# Phenolic compounds in old leaves of apple (Malus domestica), positive-mode targeted panel

Mature (old) leaves were collected from apple trees in a germplasm collection, extracted in aqueous methanol and analysed by targeted LC-MS/MS against authentic standards. This positive-ion panel covers flavonols, their glycosides and hydroquinone, the aglycone of arbutin. Apple is known for the dihydrochalcone phloridzin, while pear accumulates arbutin, a hydroquinone glucoside.

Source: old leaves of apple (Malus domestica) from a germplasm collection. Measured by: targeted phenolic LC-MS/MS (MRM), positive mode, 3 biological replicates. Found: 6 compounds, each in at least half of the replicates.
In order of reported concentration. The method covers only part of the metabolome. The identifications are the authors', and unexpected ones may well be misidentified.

Quercetin 3'-O-rhamnoside; Hydroquinone: found in 2 of 3; Quercetin 3'-O-galactoside; Quercetin 3'-O-glucoside; Kaempferol 3'-O-glucoside; Laricitrin.

Quercetin glycosides make up most of the measured flavonols, in line with the quercitrin, hyperoside and isoquercitrin typical of apple leaves. Free hydroquinone is measured, although the study found that apple lacks arbutin.